**Transforming, acidic coiled-coil containing protein 3 (Tacc3) in Rattus norvegicus**

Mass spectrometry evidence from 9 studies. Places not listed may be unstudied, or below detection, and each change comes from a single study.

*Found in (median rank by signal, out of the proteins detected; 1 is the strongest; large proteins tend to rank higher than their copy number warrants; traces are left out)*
heart primordium: no. 1600 of 7200 (1 study)
PC12 cells: no. 1300 of 3900 (1 study)
spermatocytes: no. 1600 of 4300 (1 study)
lung: no. 2200 of 5100 (1 study)
primitive heart tube: no. 2700 of 7100 (1 study)
astrocytes: no. 2000 of 3700 (1 study)
testis: no. 2600 of 5600 (1 study)
spermatids: no. 2600 of 4200 (1 study)
INS-1E cells: no. 3200 of 6300 (2 studies, 1400 to 5000)
INS-1 cells: no. 3100 of 4600 (1 study)

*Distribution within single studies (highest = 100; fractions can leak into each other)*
fractions of INS-1E cells: cytoplasm 100, whole 26, membranes 4

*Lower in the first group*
palmitate 0.4 mM (24 h) vs untreated — rat INS-1E insulinoma cells — 1.6x (n=2)

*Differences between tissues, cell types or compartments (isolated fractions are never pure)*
cytoplasm vs total lysate — Rattus norvegicus INS-1E cells — 3x higher (n=3)
membrane fraction vs total lysate — Rattus norvegicus INS-1E cells — 9.2x lower (n=3)